## Tc00.1047053506175.20, Transmembrane 9 superfamily member, Trypanosoma cruzi

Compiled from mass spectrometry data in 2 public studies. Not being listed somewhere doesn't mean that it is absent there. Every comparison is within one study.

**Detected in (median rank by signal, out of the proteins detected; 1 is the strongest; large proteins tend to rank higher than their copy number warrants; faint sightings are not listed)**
* epimastigotes | rank 910 of 7500 (1 study)
* amastigotes | rank 1300 of 4700 (1 study)
* trypomastigotes | rank 1200 of 3400 (1 study)
* cultured cells | rank 1200 of 1900 (1 study)